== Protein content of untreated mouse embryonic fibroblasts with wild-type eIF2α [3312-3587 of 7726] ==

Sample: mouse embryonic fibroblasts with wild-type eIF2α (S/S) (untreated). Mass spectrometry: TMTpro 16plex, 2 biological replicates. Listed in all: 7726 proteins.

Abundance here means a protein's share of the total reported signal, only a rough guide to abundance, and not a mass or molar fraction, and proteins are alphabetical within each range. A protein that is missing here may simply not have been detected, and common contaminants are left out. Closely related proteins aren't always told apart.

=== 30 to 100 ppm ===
Gene name,Accession,Description
2900026A02Rik,A0A1B0GR85,RIKEN cDNA 2900026A02 gene
Aar2,Q9D2V5,Protein AAR2 homolog
Abr,Q5SSL4,Active breakpoint cluster region-related protein
Abracl,Q4KML4,Costars family protein ABRACL
Ado,Q6PDY2,2-aminoethanethiol dioxygenase
Aftph,Q80WT5,Aftiphilin
Agl,F8VPN4,Glycogen debranching enzyme
Ankrd52,Q8BTI7,Serine/threonine-protein phosphatase 6 regulatory ankyrin repeat subunit C
Aplp2,Q06335,Amyloid beta precursor like protein 2
Arhgap10,Q6Y5D8,Rho GTPase-activating protein 10
Arhgap5,P97393,Rho GTPase-activating protein 5
Arl2,Q9D0J4,ADP-ribosylation factor-like protein 2
Arpc1a,Q9R0Q6,Actin-related protein 2/3 complex subunit 1A
Arsb,P50429,Arylsulfatase B
Asb6,Q91ZU1,Ankyrin repeat and SOCS box protein 6
Asf1b,Q9DAP7,Histone chaperone ASF1B
Atad5,Q4QY64,ATPase family AAA domain-containing protein 5
Ate1,Q9Z2A5,Arginyl-tRNA--protein transferase 1
Atp13a3,Q5XF89,Polyamine-transporting ATPase 13A3
Atp5f1e,P56382,"ATP synthase F(1) complex subunit epsilon, mitochondrial"
Atr,Q9JKK8,Serine/threonine-protein kinase ATR
Axl,Q00993,Tyrosine-protein kinase receptor UFO
Bbx,Q8VBW5,HMG box transcription factor BBX
Bccip,Q9CWI3,BRCA2 and CDKN1A-interacting protein
Birc5,O70201,Baculoviral IAP repeat-containing protein 5
Bles03,Q8VD62,UPF0696 protein C11orf68 homolog
Brat1,Q8C3R1,Integrator complex assembly factor BRAT1
Brox,Q8K2Q7,BRO1 domain-containing protein BROX
Ca13,Q9D6N1,Carbonic anhydrase 13
Caskin2,Q8VHK1,Caskin-2
Cbfb,Q08024,Core-binding factor subunit beta
Ccn2,P29268,CCN family member 2
Ccnb2,P30276,G2/mitotic-specific cyclin-B2
Cd47,A0A2R8VI94,"CD47 antigen (Rh-related antigen, integrin-associated signal transducer)"
Cd82,P40237,CD82 antigen
Cdan1,Q8CC12,Codanin-1
Cdk7,Q03147,Cyclin-dependent kinase 7
Cdyl,Q9WTK2,Chromodomain Y-like protein
Cep290,Q6A078,Centrosomal protein of 290 kDa
Cert1,Q9EQG9,Ceramide transfer protein
Chchd2,Q9D1L0,Coiled-coil-helix-coiled-coil-helix domain-containing protein 2
Chd9,Q8BYH8,Chromodomain-helicase-DNA-binding protein 9
Cnpy4,Q8BQ47,Protein canopy homolog 4
Coil,Q5SU73,Coilin
Commd6,Q3V4B5,COMM domain-containing protein 6
Ctdspl2,Q8BG15,CTD small phosphatase-like protein 2
Cxadr,P97792,Coxsackievirus and adenovirus receptor homolog
Dcaf7,P61963,DDB1- and CUL4-associated factor 7
Ddhd2,Q80Y98,Triacylglycerol hydrolase DDHD2
Ddx55,Q6ZPL9,ATP-dependent RNA helicase DDX55
Dennd10,Q9D8N2,DENN domain-containing protein 10
Dtl,Q3TLR7,Denticleless protein homolog
Ecd,Q9CS74,Protein ecdysoneless homolog
Efcab14,Q8BGQ6,EF-hand calcium-binding domain-containing protein 14
Efhd2,Q9D8Y0,EF-hand domain-containing protein D2
Emb,P21995,Embigin
Ep300,B2RWS6,Histone acetyltransferase p300
Epdr1,Q99M71,Mammalian ependymin-related protein 1
Epm2aip1,Q8VEH5,EPM2A-interacting protein 1
Ercc3,P49135,General transcription and DNA repair factor IIH helicase/translocase subunit XPB
Ess2,O70279,Splicing factor ESS-2 homolog
Fam76b,Q80XP8,Protein FAM76B
Fam83h,Q148V8,Protein FAM83H
Fbxo4,Q8CHQ0,F-box only protein 4
Fbxo6,Q9QZN4,F-box only protein 6
Fbxw8,Q8BIA4,F-box/WD repeat-containing protein 8
Fip1l1,Q9D824,Pre-mRNA 3'-end-processing factor FIP1
Fosl1,P48755,Fos-related antigen 1
Fyco1,Q8VDC1,FYVE and coiled-coil domain-containing protein 1
Fyttd1,Q91Z49,UAP56-interacting factor
Gbe1,Q9D6Y9,"1,4-alpha-glucan-branching enzyme"
Gins1,Q9CZ15,DNA replication complex GINS protein PSF1
Git2,E9PVA6,GIT ArfGAP 2
Gm2a,Q60648,Ganglioside GM2 activator
Gna13,P27601,Guanine nucleotide-binding protein subunit alpha-13
Golm1,Q91XA2,Golgi membrane protein 1
Gpatch4,Q3TFK5,G patch domain-containing protein 4
Gsk3a,Q2NL51,Glycogen synthase kinase-3 alpha
Gtf2f1,Q3THK3,General transcription factor IIF subunit 1
H2az2/H2az1,Q3THW5,Histone H2A.V
Haus3,Q8QZX2,HAUS augmin-like complex subunit 3
Haus5,Q9D786,HAUS augmin-like complex subunit 5
Hcfc2,Q9D968,Host cell factor 2
Hectd3,Q3U487,E3 ubiquitin-protein ligase HECTD3
Helz,Q6DFV5,Probable helicase with zinc finger domain
Hexa,P29416,Beta-hexosaminidase subunit alpha
Hmces,Q8R1M0,Abasic site processing protein HMCES
Hnrnph3,D3Z3N4,Heterogeneous nuclear ribonucleoprotein H3
Hook2,Q7TMK6,Protein Hook homolog 2
Hs2st1,Q8R3H7,Heparan sulfate 2-O-sulfotransferase 1
Htra2,Q9JIY5,"Serine protease HTRA2, mitochondrial"
Igsf10,Q3V1M1,Immunoglobulin superfamily member 10
Ikbkb,O88351,Inhibitor of nuclear factor kappa-B kinase subunit beta
Ints14,Q8R3P6,Integrator complex subunit 14
Ipo13,Q8K0C1,Importin-13
Irf2bp1,Q8R3Y8,Interferon regulatory factor 2-binding protein 1
Irf2bp2,E9Q1P8,Interferon regulatory factor 2-binding protein 2
Irgm1,Q60766,Immunity-related GTPase family M protein 1
Kbtbd2,G3X9X1,Kelch repeat and BTB domain-containing protein 2
Kdm3a,Q6PCM1,Lysine-specific demethylase 3A
Kdm4a,Q8BW72,Lysine-specific demethylase 4A
Keap1,Q9Z2X8,Kelch-like ECH-associated protein 1
Kif1c,O35071,Kinesin-like protein KIF1C
Kpna1,Q60960,Importin subunit alpha-5
Leo1,Q5XJE5,RNA polymerase-associated protein LEO1
Lmcd1,Q8VEE1,LIM and cysteine-rich domains protein 1
Lrp6,O88572,Low-density lipoprotein receptor-related protein 6
Lrrc8a,Q80WG5,Volume-regulated anion channel subunit LRRC8A
Lrrfip2,Q91WK0,Leucine-rich repeat flightless-interacting protein 2
Lsm12,Q9D0R8,Protein LSM12
Lsm8,Q6ZWM4,U6 snRNA-associated Sm-like protein LSm8
Ltv1,Q6NSQ7,Protein LTV1 homolog
Lyrm4,Q8K215,LYR motif-containing protein 4
Maged2,Q99PB4,Melanoma-associated antigen D1
Map3k7,Q923A8,Mitogen-activated protein kinase kinase kinase 7
Map6,Q7TSJ2,Microtubule-associated protein 6
Mapk9,Q5NCK8,Mitogen-activated protein kinase
Mapre2,Q8R001,Microtubule-associated protein RP/EB family member 2
Mast4,Q811L6,Microtubule-associated serine/threonine-protein kinase 4
Mat2b,Q99LB6,Methionine adenosyltransferase 2 subunit beta
Med15,Q924H2,Mediator of RNA polymerase II transcription subunit 15
Med20,Q9R0X0,Mediator of RNA polymerase II transcription subunit 20
Med22,Q62276,Mediator of RNA polymerase II transcription subunit 22
Med28,Q920D3,Mediator of RNA polymerase II transcription subunit 28
Med8,Q9D7W5,Mediator of RNA polymerase II transcription subunit 8
Micall1,Q8BGT6,MICAL-like protein 1
Micu1,Q8VCX5,"Calcium uptake protein 1, mitochondrial"
Mlh1,Q9JK91,DNA mismatch repair protein Mlh1
Mrpl2,Q9D773,Large ribosomal subunit protein uL2m
Mrpl22,Q8BU88,Large ribosomal subunit protein uL22m
Mrpl28,Q9D1B9,Large ribosomal subunit protein bL28m
Mrpl47,Q8K2Y7,Large ribosomal subunit protein uL29m
Mrpl50,Q8VDT9,Large ribosomal subunit protein mL50
Msrb3,Q8BU85,"Methionine-R-sulfoxide reductase B3, mitochondrial"
Mtmr2,Q9Z2D1,"Phosphatidylinositol-3,5-bisphosphate 3-phosphatase MTMR2"
Mtpap,Q9D0D3,"Poly(A) RNA polymerase, mitochondrial"
Mvk,Q9R008,Mevalonate kinase
Naa16,Q9DBB4,"N-alpha-acetyltransferase 16, NatA auxiliary subunit"
Ncbp2,Q9CQ49,Nuclear cap-binding protein subunit 2
Ndufa13,Q9ERS2,NADH dehydrogenase [ubiquinone] 1 alpha subcomplex subunit 13
Ndufa5,Q9CPP6,NADH dehydrogenase [ubiquinone] 1 alpha subcomplex subunit 5
Ndufaf7,Q9CWG8,"Protein arginine methyltransferase NDUFAF7, mitochondrial"
Ndufb11,O09111,"NADH dehydrogenase [ubiquinone] 1 beta subcomplex subunit 11, mitochondrial"
Ndufb4,Q9CQC7,NADH dehydrogenase [ubiquinone] 1 beta subcomplex subunit 4
Necap2,Q9D1J1,Adaptin ear-binding coat-associated protein 2
Nek9,Q8K1R7,Serine/threonine-protein kinase Nek9
Nfat5,Q9WV30,Nuclear factor of activated T-cells 5
Nfs1,Q9Z1J3,Cysteine desulfurase
Nif3l1,Q9EQ80,NIF3-like protein 1
Nme7,Q9QXL8,Nucleoside diphosphate kinase homolog 7
Nol12,Q8BG17,Nucleolar protein 12
Nol7,Q9D7Z3,U3 small nucleolar RNA-associated protein NOL7
Nol9,Q3TZX8,Polynucleotide 5'-hydroxyl-kinase NOL9
Nom1,Q3UFM5,Nucleolar MIF4G domain-containing protein 1
Npepl1,Q6NSR8,Probable aminopeptidase NPEPL1
Nptn,P97300,Neuroplastin
Nrp1,P97333,Neuropilin-1
Nsd3,Q6P2L6,Histone-lysine N-methyltransferase NSD3
Osbpl1a,Q91XL9,Oxysterol-binding protein-related protein 1
Pacsin3,Q99JB8,Protein kinase C and casein kinase II substrate protein 3
Parl,Q5XJY4,"Presenilin-associated rhomboid-like protein, mitochondrial"
Parp9,Q8CAS9,Protein mono-ADP-ribosyltransferase PARP9
Pask,Q8CEE6,PAS domain-containing serine/threonine-protein kinase
Pex5,O09012,Peroxisomal targeting signal 1 receptor
Phpt1,Q9DAK9,14 kDa phosphohistidine phosphatase
Pi4k2a,Q2TBE6,Phosphatidylinositol 4-kinase type 2-alpha
Pigk,Q9CXY9,GPI-anchor transamidase
Pip4k2b,Q80XI4,Phosphatidylinositol 5-phosphate 4-kinase type-2 beta
Pkd2,O35245,Polycystin-2
Pofut1,Q91ZW2,GDP-fucose protein O-fucosyltransferase 1
Polr1g,Q76KJ5,DNA-directed RNA polymerase I subunit RPA34
Pom121,Q8K3Z9,Nuclear envelope pore membrane protein POM 121
Pphln1,G3X959,Periphilin 1
Ppp1r14b,Q62084,Protein phosphatase 1 regulatory subunit 14B
Prkrip1,Q9CWV6,PRKR-interacting protein 1
Prpf18,Q8BM39,Pre-mRNA-splicing factor 18
Psmg3,Q9CZH3,Proteasome assembly chaperone 3
Pten,O08586,"Phosphatidylinositol 3,4,5-trisphosphate 3-phosphatase and dual-specificity protein phosphatase PTEN"
Ptgr3,Q8BGC4,Prostaglandin reductase-3
Ptpn12,P35831,Tyrosine-protein phosphatase non-receptor type 12
Pum2,Q3UR91,Pumilio RNA-binding family member 2
Q91V76,Q91V76,Ester hydrolase C11orf54 homolog
Qrsl1,Q9CZN8,"Glutamyl-tRNA(Gln) amidotransferase subunit A, mitochondrial"
Rab35,Q6PHN9,Ras-related protein Rab-35
Rabggtb,P53612,Geranylgeranyl transferase type-2 subunit beta
Rapgef6,B2RUJ6,Rap guanine nucleotide exchange factor (GEF) 6
Rassf1,Q99MK9,Ras association domain-containing protein 1
Rbm33,Q9CXK9,RNA-binding protein 33
Rbm45,Q8BHN5,RNA-binding protein 45
Rcor1,Q8CFE3,REST corepressor 1
Rin1,Q921Q7,Ras and Rab interactor 1
Riok1,Q922Q2,Serine/threonine-protein kinase RIO1
Rnf114,Q9ET26,E3 ubiquitin-protein ligase RNF114
Rplp1,P47955,Large ribosomal subunit protein P1
Rsrc2,A2RTL5,Arginine/serine-rich coiled-coil protein 2
Runx2,Q08775,Runt-related transcription factor 2
Rwdd1,Q9CQK7,RWD domain-containing protein 1
S100a1,P56565,Protein S100-A1
Samd9l,Q69Z37,Sterile alpha motif domain-containing protein 9-like
Sars2,Q9JJL8,"Serine--tRNA ligase, mitochondrial"
Scaf8,Q6DID3,SR-related and CTD-associated factor 8
Secisbp2,Q3U1C4,Selenocysteine insertion sequence-binding protein 2
Selenon,D3Z2R5,Selenoprotein N
Senp3,Q9EP97,Sentrin-specific protease 3
Sestd1,Q80UK0,SEC14 domain and spectrin repeat-containing protein 1
Sf3b5,Q923D4,Splicing factor 3B subunit 5
Sfswap,Q3USH5,"Splicing factor, suppressor of white-apricot homolog"
Sipa1,P46062,Signal-induced proliferation-associated protein 1
Slc1a4,O35874,Neutral amino acid transporter A
Slc25a20,Q9Z2Z6,Mitochondrial carnitine/acylcarnitine carrier protein
Slc4a7,H6WZF5,Anion exchange protein
Slc6a6,O35316,Sodium- and chloride-dependent taurine transporter
Smg8,Q8VE18,Nonsense-mediated mRNA decay factor SMG8
Smn1,P97801,Survival motor neuron protein
Snx17,Q8BVL3,Sorting nexin-17
Sorbs3,Q9R1Z8,Vinexin
Spc24,Q9D083,Kinetochore protein Spc24
Spout1,Q3UHX9,28S rRNA (uridine-N(3))-methyltransferase
Srp9,P49962,Signal recognition particle 9 kDa protein
Ss18,Q62280,Protein SSXT
Steep1,Q8VDP2,STING ER exit protein
Stk10,O55098,Serine/threonine-protein kinase 10
Stn1,Q8K2X3,CST complex subunit STN1
Sugp1,Q8CH02,SURP and G-patch domain-containing protein 1
Sumf1,Q8R0F3,Formylglycine-generating enzyme
Suz12,Q80U70,Polycomb protein Suz12
Swi5,A0A0A0MQ99,DNA repair protein SWI5 homolog
Syf2,Q9D198,Pre-mRNA-splicing factor SYF2
Taf1,Q80UV9,Transcription initiation factor TFIID subunit 1
Tamm41,Q3TUH1,"Phosphatidate cytidylyltransferase, mitochondrial"
Tars3,Q8BLY2,"Threonine--tRNA ligase 2, cytoplasmic"
Tasor2,Q5DTT3,Protein TASOR 2
Tbc1d9b,Q5SVR0,TBC1 domain family member 9B
Tcf25,Q8R3L2,Ribosome quality control complex subunit TCF25
Tcirg1,Q9JL12,V-type proton ATPase subunit a
Tex30,Q3TUU5,Testis-expressed protein 30
Tgoln1/Tgoln2,Q62313,Trans-Golgi network integral membrane protein 1
Thg1l,Q9CY52,Probable tRNA(His) guanylyltransferase
Thoc6,Q5U4D9,THO complex subunit 6 homolog
Tigar,Q8BZA9,"Fructose-2,6-bisphosphatase TIGAR"
Tle3,Q08122,Transducin-like enhancer protein 3
Tmed1,Q3V009,Transmembrane emp24 domain-containing protein 1
Tmx4,Q8C0L0,Thioredoxin-related transmembrane protein 4
Tns2,Q8CGB6,Tensin-2
Tom1l2,Q5SRX1,TOM1-like protein 2
Tomm22,Q9CPQ3,Mitochondrial import receptor subunit TOM22 homolog
Tox4,Q8BU11,TOX high mobility group box family member 4
Tpst2,O88856,Protein-tyrosine sulfotransferase 2
Trappc12,Q8K2L8,Trafficking protein particle complex subunit 12
Trim16,Q99PP9,Tripartite motif-containing protein 16
Trim25,Q61510,E3 ubiquitin/ISG15 ligase TRIM25
Trip4,Q9QXN3,Activating signal cointegrator 1
Tstd2,Q3U269,Thiosulfate sulfurtransferase/rhodanese-like domain-containing protein 2
Tubgcp4,Q9D4F8,Gamma-tubulin complex component 4
Tulp3,O88413,Tubby-related protein 3
Tut1,Q8R3F9,Speckle targeted PIP5K1A-regulated poly(A) polymerase
Txnrd3,Q99MD6,Thioredoxin reductase 3
Uba5,Q8VE47,Ubiquitin-like modifier-activating enzyme 5
Ube2q1,Q7TSS2,Ubiquitin-conjugating enzyme E2 Q1
Ubxn7,Q3UGV7,UBX domain-containing protein 7
Ufm1,P61961,Ubiquitin-fold modifier 1
Unk,Q8BL48,RING finger protein unkempt homolog
Usp16,Q99LG0,Ubiquitin carboxyl-terminal hydrolase 16
Utp11,Q9CZJ1,Probable U3 small nucleolar RNA-associated protein 11
Vdr,P48281,Vitamin D3 receptor
Vps11,Q91W86,Vacuolar protein sorting-associated protein 11 homolog
Vps26c,O35075,Vacuolar protein sorting-associated protein 26C
Vps33b,P59016,Vacuolar protein sorting-associated protein 33B
Vps41,Q5KU39,Vacuolar protein sorting-associated protein 41 homolog
Wdr44,Q6NVE8,WD repeat-containing protein 44
Ythdc2,B2RR83,3'-5' RNA helicase YTHDC2
Zdhhc5,Q8VDZ4,Palmitoyltransferase ZDHHC5
Zdhhc6,Q9CPV7,Palmitoyltransferase ZDHHC6
Zfyve16,Q80U44,Zinc finger FYVE domain-containing protein 16
Zranb2,Q9R020,Zinc finger Ran-binding domain-containing protein 2
Zwint,Q9CQU5,Outer kinetochore KNL1 complex subunit ZWINT